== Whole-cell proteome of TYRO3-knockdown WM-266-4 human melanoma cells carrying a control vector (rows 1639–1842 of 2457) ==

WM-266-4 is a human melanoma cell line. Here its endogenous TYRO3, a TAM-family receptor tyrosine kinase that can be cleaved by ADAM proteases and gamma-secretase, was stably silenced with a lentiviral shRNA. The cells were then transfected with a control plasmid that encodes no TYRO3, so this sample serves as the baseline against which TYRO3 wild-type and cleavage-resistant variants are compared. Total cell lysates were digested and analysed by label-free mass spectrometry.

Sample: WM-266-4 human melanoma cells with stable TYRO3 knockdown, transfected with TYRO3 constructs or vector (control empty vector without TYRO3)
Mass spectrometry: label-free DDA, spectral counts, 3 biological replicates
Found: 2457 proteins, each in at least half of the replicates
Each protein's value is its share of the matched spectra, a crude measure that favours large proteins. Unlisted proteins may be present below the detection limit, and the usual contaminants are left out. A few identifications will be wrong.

1639. PIR Pirin | 70 ppm
1640. SLC25A1 Tricarboxylate transport protein, mitochondrial | 70 ppm
1641. MRPL44 Large ribosomal subunit protein mL44 | 70 ppm, seen in 2 of 3
1642. PPP1R11 E3 ubiquitin-protein ligase PPP1R11 | 70 ppm
1643. ARF4 ADP-ribosylation factor 4 | 70 ppm, seen in 2 of 3
1644. NT5DC1 5'-nucleotidase domain-containing protein 1 | 70 ppm
1645. HSPA4L Heat shock 70 kDa protein 4L | 70 ppm
1646. VMP1 Vacuole membrane protein 1 | 70 ppm
1647. CPSF7 Cleavage and polyadenylation specificity factor subunit 7 | 70 ppm
1648. SURF6 Surfeit locus protein 6 | 70 ppm
1649. UNC45A Protein unc-45 homolog A | 70 ppm
1650. ARID1A AT-rich interactive domain-containing protein 1A | 70 ppm
1651. COX7A2L Cytochrome c oxidase subunit 7A2-like, mitochondrial | 69 ppm
1652. MYO1B Unconventional myosin-Ib | 69 ppm
1653. EGLN1 Egl nine homolog 1 | 69 ppm
1654. WDR77 Methylosome protein WDR77 | 69 ppm
1655. SEC16A Protein transport protein Sec16A | 69 ppm
1656. CBFB Core-binding factor subunit beta | 69 ppm
1657. RAB18 Ras-related protein Rab-18 | 68 ppm, seen in 2 of 3
1658. RMDN1 Regulator of microtubule dynamics protein 1 | 68 ppm
1659. NUP205 Nuclear pore complex protein Nup205 | 68 ppm
1660. TIMM9 Mitochondrial import inner membrane translocase subunit Tim9 | 68 ppm
1661. PYCR2 Pyrroline-5-carboxylate reductase 2 | 68 ppm
1662. NCLN BOS complex subunit NCLN | 68 ppm, seen in 2 of 3
1663. HSP90AA4P Putative heat shock protein HSP 90-alpha A4 | 68 ppm
1664. RPS4Y1 Small ribosomal subunit protein eS4, Y isoform 1 | 68 ppm, seen in 2 of 3
1665. MTCH2 Mitochondrial carrier homolog 2 | 68 ppm, seen in 2 of 3
1666. MCTS1 Malignant T-cell-amplified sequence 1 | 68 ppm
1667. WBP2 WW domain-binding protein 2 | 68 ppm
1668. KIF23 Kinesin-like protein KIF23 | 68 ppm
1669. AHCYL1 S-adenosylhomocysteine hydrolase-like protein 1 | 67 ppm
1670. HIGD2A HIG1 domain family member 2A, mitochondrial | 67 ppm
1671. MEMO1 Protein MEMO1 | 67 ppm
1672. TPP1 Tripeptidyl-peptidase 1 | 67 ppm
1673. SMCHD1 Structural maintenance of chromosomes flexible hinge domain-containing protein 1 | 67 ppm
1674. SPTBN2 Spectrin beta chain, non-erythrocytic 2 | 67 ppm
1675. WDR74 WD repeat-containing protein 74 | 67 ppm, seen in 2 of 3
1676. KRT18 Keratin, type I cytoskeletal 18 | 67 ppm
1677. COX7C Cytochrome c oxidase subunit 7C, mitochondrial | 67 ppm
1678. POLR1G DNA-directed RNA polymerase I subunit RPA34 | 67 ppm
1679. SPECC1L Cytospin-A | 67 ppm, seen in 2 of 3
1680. KHDRBS3 KH domain-containing, RNA-binding, signal transduction-associated protein 3 | 67 ppm, seen in 2 of 3
1681. PRPF31 U4/U6 small nuclear ribonucleoprotein Prp31 | 67 ppm, seen in 2 of 3
1682. PAWR PRKC apoptosis WT1 regulator protein | 66 ppm
1683. ATAD1 Outer mitochondrial transmembrane helix translocase | 66 ppm
1684. CUL3 Cullin-3 | 66 ppm
1685. TSNAX Translin-associated protein X | 66 ppm
1686. PRPF4 U4/U6 small nuclear ribonucleoprotein Prp4 | 66 ppm
1687. USP7 Ubiquitin carboxyl-terminal hydrolase 7 | 66 ppm, seen in 2 of 3
1688. LAMA1 Laminin subunit alpha-1 | 66 ppm
1689. OPA1 Dynamin-like GTPase OPA1, mitochondrial | 66 ppm
1690. TSC22D1 TSC22 domain family protein 1 | 66 ppm, seen in 2 of 3
1691. PTBP3 Polypyrimidine tract-binding protein 3 | 66 ppm
1692. PRPSAP1 Phosphoribosyl pyrophosphate synthase-associated protein 1 | 66 ppm
1693. TRIM33 E3 ubiquitin-protein ligase TRIM33 | 66 ppm
1694. WAC WW domain-containing adapter protein with coiled-coil | 65 ppm, seen in 2 of 3
1695. TBRG4 FAST kinase domain-containing protein 4 | 65 ppm
1696. PUM3 Pumilio homolog 3 | 65 ppm
1697. COMT Catechol O-methyltransferase | 65 ppm
1698. SMARCA4 SWI/SNF-related matrix-associated actin-dependent regulator of chromatin subfamily A member 4 | 65 ppm
1699. MAPRE2 Microtubule-associated protein RP/EB family member 2 | 65 ppm
1700. NHERF2 Na(+)/H(+) exchange regulatory cofactor NHE-RF2 | 65 ppm
1701. NOC3L Nucleolar complex protein 3 homolog | 65 ppm
1702. SH3BP1 SH3 domain-binding protein 1 | 64 ppm, seen in 2 of 3
1703. LIG1 DNA ligase 1 | 64 ppm, seen in 2 of 3
1704. RAB1B Ras-related protein Rab-1B | 64 ppm, seen in 2 of 3
1705. PPP2R2A Serine/threonine-protein phosphatase 2A 55 kDa regulatory subunit B alpha isoform | 64 ppm, seen in 2 of 3
1706. ROMO1 Reactive oxygen species modulator 1 | 64 ppm
1707. PHAX Phosphorylated adapter RNA export protein | 64 ppm
1708. POLE3 DNA polymerase epsilon subunit 3 | 64 ppm
1709. RAMAC RNA guanine-N7 methyltransferase activating subunit | 64 ppm, seen in 2 of 3
1710. MICALL1 MICAL-like protein 1 | 64 ppm, seen in 2 of 3
1711. PGRMC2 Membrane-associated progesterone receptor component 2 | 64 ppm, seen in 2 of 3
1712. COPS5 COP9 signalosome complex subunit 5 | 63 ppm
1713. DIAPH1 Protein diaphanous homolog 1 | 63 ppm
1714. DSP Desmoplakin | 63 ppm
1715. DIABLO Diablo IAP-binding mitochondrial protein | 63 ppm
1716. FAH Fumarylacetoacetase | 63 ppm
1717. BCL2L13 Bcl-2-like protein 13 | 63 ppm
1718. POLE4 DNA polymerase epsilon subunit 4 | 63 ppm
1719. LIMD2 LIM domain-containing protein 2 | 63 ppm
1720. CNOT1 CCR4-NOT transcription complex subunit 1 | 63 ppm
1721. ECHDC1 Ethylmalonyl-CoA decarboxylase | 63 ppm, seen in 2 of 3
1722. MOCOS Molybdenum cofactor sulfurase | 63 ppm, seen in 2 of 3
1723. PAK1IP1 p21-activated protein kinase-interacting protein 1 | 63 ppm, seen in 2 of 3
1724. MRPS34 Small ribosomal subunit protein mS34 | 62 ppm
1725. LAMTOR1 Ragulator complex protein LAMTOR1 | 62 ppm
1726. C8orf33 UPF0488 protein C8orf33 | 62 ppm
1727. SART1 U4/U6.U5 tri-snRNP-associated protein 1 | 62 ppm
1728. NDUFV1 NADH dehydrogenase [ubiquinone] flavoprotein 1, mitochondrial | 62 ppm, seen in 2 of 3
1729. VAPB Vesicle-associated membrane protein-associated protein B/C | 62 ppm
1730. DNAJC10 DnaJ homolog subfamily C member 10 | 62 ppm
1731. ZMPSTE24 CAAX prenyl protease 1 homolog | 62 ppm
1732. PUS1 Pseudouridylate synthase 1 homolog | 62 ppm
1733. HSD17B12 Very-long-chain 3-oxoacyl-CoA reductase | 62 ppm
1734. HSPA1L Heat shock 70 kDa protein 1-like | 62 ppm
1735. SEPTIN6 Septin-6 | 62 ppm
1736. ADGRE5 Adhesion G protein-coupled receptor E5 | 62 ppm
1737. SHTN1 Shootin-1 | 62 ppm
1738. MYEF2 Myelin expression factor 2 | 62 ppm
1739. CDC42EP1 Cdc42 effector protein 1 | 62 ppm
1740. NCAM1 Neural cell adhesion molecule 1 | 62 ppm
1741. TRIR Telomerase RNA component interacting RNase | 62 ppm, seen in 2 of 3
1742. FAHD1 Oxaloacetate tautomerase FAHD1, mitochondrial | 62 ppm
1743. ITGA5 Integrin alpha-5 | 61 ppm
1744. TFB2M Dimethyladenosine transferase 2, mitochondrial | 61 ppm
1745. CD2AP CD2-associated protein | 61 ppm
1746. TMX3 Protein disulfide-isomerase TMX3 | 61 ppm
1747. MAD1L1 Mitotic spindle assembly checkpoint protein MAD1 | 61 ppm
1748. MRFAP1 MORF4 family-associated protein 1 | 61 ppm
1749. KLC2 Kinesin light chain 2 | 61 ppm
1750. PQBP1 Polyglutamine-binding protein 1 | 61 ppm
1751. ACSL4 Long-chain-fatty-acid--CoA ligase 4 | 60 ppm, seen in 2 of 3
1752. ABHD14B Putative protein-lysine deacylase ABHD14B | 60 ppm, seen in 2 of 3
1753. SERPINB2 Plasminogen activator inhibitor 2 | 60 ppm, seen in 2 of 3
1754. PDCD10 Programmed cell death protein 10 | 60 ppm
1755. FAM3C Protein FAM3C | 60 ppm
1756. TRIOBP TRIO and F-actin-binding protein | 60 ppm
1757. NUBP1 Cytosolic Fe-S cluster assembly factor NUBP1 | 60 ppm
1758. PPP6R1 Serine/threonine-protein phosphatase 6 regulatory subunit 1 | 60 ppm, seen in 2 of 3
1759. PPP2R1B Serine/threonine-protein phosphatase 2A 65 kDa regulatory subunit A beta isoform | 60 ppm, seen in 2 of 3
1760. SLC25A24 Mitochondrial adenyl nucleotide antiporter SLC25A24 | 60 ppm, seen in 2 of 3
1761. ERLIN2 Erlin-2 | 60 ppm, seen in 2 of 3
1762. CSNK1A1 Casein kinase I isoform alpha | 59 ppm, seen in 2 of 3
1763. CEBPZ CCAAT/enhancer-binding protein zeta | 59 ppm, seen in 2 of 3
1764. DDAH1 N(G),N(G)-dimethylarginine dimethylaminohydrolase 1 | 59 ppm
1765. TMEM109 Voltage-gated monoatomic cation channel TMEM109 | 59 ppm
1766. LLPH Protein LLP homolog | 59 ppm
1767. PLCG1 1-phosphatidylinositol 4,5-bisphosphate phosphodiesterase gamma-1 | 59 ppm
1768. NSA2 Ribosome biogenesis protein NSA2 homolog | 59 ppm
1769. GOLGA2 Golgin subfamily A member 2 | 59 ppm
1770. MBD3 Methyl-CpG-binding domain protein 3 | 59 ppm
1771. SMN1 Survival motor neuron protein | 59 ppm
1772. THBS2 Thrombospondin-2 | 59 ppm, seen in 2 of 3
1773. GORASP2 Golgi reassembly-stacking protein 2 | 59 ppm
1774. SELENBP1 Methanethiol oxidase | 59 ppm
1775. AASDHPPT L-aminoadipate-semialdehyde dehydrogenase-phosphopantetheinyl transferase | 58 ppm
1776. MAP4K4 Mitogen-activated protein kinase kinase kinase kinase 4 | 58 ppm
1777. DNMT1 DNA (cytosine-5)-methyltransferase 1 | 58 ppm
1778. SARS2 Serine--tRNA ligase, mitochondrial | 58 ppm
1779. COX20 Cytochrome c oxidase assembly protein COX20, mitochondrial | 58 ppm
1780. PALM2AKAP2 PALM2-AKAP2 fusion protein | 58 ppm
1781. PYCR3 Pyrroline-5-carboxylate reductase 3 | 58 ppm
1782. ATAD3B ATPase family AAA domain-containing protein 3B | 58 ppm
1783. ADD3 Gamma-adducin | 58 ppm
1784. FABP7 Fatty acid-binding protein, brain | 58 ppm
1785. UTP4 U3 small nucleolar RNA-associated protein 4 homolog | 58 ppm, seen in 2 of 3
1786. DNAJB6 DnaJ homolog subfamily B member 6 | 58 ppm, seen in 2 of 3
1787. BRK1 Protein BRICK1 | 58 ppm
1788. ADPRS ADP-ribosylhydrolase ARH3 | 58 ppm
1789. CSRP2 Cysteine and glycine-rich protein 2 | 58 ppm
1790. GPNMB Transmembrane glycoprotein NMB | 58 ppm
1791. SYMPK Symplekin | 58 ppm
1792. DCUN1D1 DCN1-like protein 1 | 57 ppm, seen in 2 of 3
1793. ALDH1B1 Aldehyde dehydrogenase X, mitochondrial | 57 ppm
1794. MORF4L2 Mortality factor 4-like protein 2 | 57 ppm
1795. TXNDC9 Thioredoxin domain-containing protein 9 | 57 ppm
1796. DRAP1 Dr1-associated corepressor | 57 ppm
1797. DERPC Decreased expression in renal and prostate cancer protein | 57 ppm
1798. ANKFY1 Rabankyrin-5 | 57 ppm
1799. RPL39/RPL39P5 Large ribosomal subunit protein eL39 | 57 ppm
1800. CLIP1 CAP-Gly domain-containing linker protein 1 | 57 ppm
1801. DNAJB4 DnaJ homolog subfamily B member 4 | 57 ppm, seen in 2 of 3
1802. WASF2 Actin-binding protein WASF2 | 57 ppm
1803. CHD1 Chromodomain-helicase-DNA-binding protein 1 | 56 ppm, seen in 2 of 3
1804. TAF15 TATA-binding protein-associated factor 2N | 56 ppm
1805. CUL2 Cullin-2 | 56 ppm
1806. GET4 Golgi to ER traffic protein 4 homolog | 56 ppm
1807. VPS26A Vacuolar protein sorting-associated protein 26A | 56 ppm, seen in 2 of 3
1808. SRP19 Signal recognition particle 19 kDa protein | 56 ppm
1809. NUP107 Nuclear pore complex protein Nup107 | 56 ppm
1810. ATXN2 Ataxin-2 | 56 ppm
1811. ARMC6 Armadillo repeat-containing protein 6 | 56 ppm
1812. TXN2 Thioredoxin, mitochondrial | 55 ppm
1813. NMD3 60S ribosomal export protein NMD3 | 55 ppm
1814. HIGD1A HIG1 domain family member 1A, mitochondrial | 55 ppm
1815. PRPF38B Pre-mRNA-splicing factor 38B | 55 ppm
1816. SSR1 Translocon-associated protein subunit alpha | 55 ppm, seen in 2 of 3
1817. FKBP8 Peptidyl-prolyl cis-trans isomerase FKBP8 | 55 ppm
1818. SACM1L Phosphatidylinositol-3-phosphatase SAC1 | 54 ppm, seen in 2 of 3
1819. PRRC1 Protein PRRC1 | 54 ppm
1820. RAB5B Ras-related protein Rab-5B | 54 ppm
1821. SAMM50 Sorting and assembly machinery component 50 homolog | 54 ppm
1822. LPCAT1 Lysophosphatidylcholine acyltransferase 1 | 54 ppm
1823. DNAJC13 DnaJ homolog subfamily C member 13 | 54 ppm
1824. ISG20 Interferon-stimulated gene 20 kDa protein | 54 ppm
1825. TBL3 Transducin beta-like protein 3 | 54 ppm, seen in 2 of 3
1826. TAX1BP3 Tax1-binding protein 3 | 54 ppm
1827. PDXK Pyridoxal kinase | 54 ppm
1828. SNAP23 Synaptosomal-associated protein 23 | 54 ppm
1829. NDUFA4 Cytochrome c oxidase subunit NDUFA4 | 54 ppm
1830. FXR2 RNA-binding protein FXR2 | 54 ppm
1831. RGS10 Regulator of G-protein signaling 10 | 54 ppm
1832. DR1 Protein Dr1 | 54 ppm, seen in 2 of 3
1833. GNG5 Guanine nucleotide-binding protein G(I)/G(S)/G(O) subunit gamma-5 | 53 ppm
1834. SCCPDH Saccharopine dehydrogenase-like oxidoreductase | 53 ppm
1835. CCDC43 Coiled-coil domain-containing protein 43 | 53 ppm
1836. HYPK Huntingtin-interacting protein K | 53 ppm
1837. TACC3 Transforming acidic coiled-coil-containing protein 3 | 53 ppm
1838. TMEM263 Transmembrane protein 263 | 53 ppm, seen in 2 of 3
1839. CMBL Carboxymethylenebutenolidase homolog | 53 ppm, seen in 2 of 3
1840. KIF2A Kinesin-like protein KIF2A | 53 ppm, seen in 2 of 3
1841. COPG2 Coatomer subunit gamma-2 | 53 ppm, seen in 2 of 3
1842. NELFE Negative elongation factor E | 53 ppm, seen in 2 of 3